## Zfp459, Zinc finger protein 459, Mus musculus

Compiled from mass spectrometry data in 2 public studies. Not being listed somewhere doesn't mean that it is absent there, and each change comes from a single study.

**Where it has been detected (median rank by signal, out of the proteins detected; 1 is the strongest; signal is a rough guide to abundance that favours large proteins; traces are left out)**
embryonic stem cells | no. 4900 of 7200 (1 study)

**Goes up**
mouse E14 embryonic stem cells cultured without feeders | hypoxia (2% O2, 48 h) vs normoxia (20% O2) | 2.3-fold (n=2)
mouse E14 embryonic stem cells cultured without feeders | hypoxia (2% O2, 7 days) vs normoxia (20% O2) | 2.1-fold (n=2)